Uncharacterized protein YkgE (ykgE), Escherichia coli

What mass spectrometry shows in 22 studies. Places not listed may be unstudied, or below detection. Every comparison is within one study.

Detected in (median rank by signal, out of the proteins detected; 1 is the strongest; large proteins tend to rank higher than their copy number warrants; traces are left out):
  cultured cells	#1100 of 2100 (20 studies, middle half 760 to 1300)
  cultured cells (Escherichia coli with Escherichia virus T7)	#1800 of 2700 (1 study)

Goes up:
  dnaKJ deletion vs wild type [Escherichia coli MG1655 cells grown in LB]: 2.1× (n=2)
  tusA deletion vs wild type [Escherichia coli BW25113 cells grown anaerobically in LB with nitrate]: 7.7× (n=3)
  mnmA deletion vs wild type [Escherichia coli BW25113 cells grown anaerobically in LB with nitrate]: 2.3× (n=3)

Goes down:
  CP4-57 prophage deletion vs wild type, mid-log in LB [Escherichia coli BW25113 cultures]: 2.2× (n=3)
  ssrA deletion vs wild type, mid-log in LB [Escherichia coli BW25113 cultures]: 1.6× (n=3)
  CP4-57 prophage deletion vs wild type, both with pMW118 vector [Escherichia coli BW25113 cultures carrying the pMW118 vector]: 2× (n=3)
  90 min outgrowth vs stationary phase (0 min) [Escherichia coli K-12 cells growing in LB]: 1.7× (n=2)
  nitroxoline-resistant mutant M7 vs wild type [Escherichia coli ATCC 25922 grown to early stationary phase in Mueller-Hinton broth]: 2.5× (n=4)
  2,2'-dipyridyl (iron chelation) vs no chelator, in tusA deletion [Escherichia coli BW25113 cells grown anaerobically in LB with nitrate]: 9.3× (n=3)
  tsp deletion vs wild type [Escherichia coli K-12 MG1655 cells in late stationary phase LB culture]: 1.7× (n=3)

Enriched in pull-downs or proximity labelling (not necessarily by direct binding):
  Resc4 pull-down vs column without bait [soluble lysate of Escherichia coli on Ni-NTA columns]: quantified only in Resc4 bait (n=2)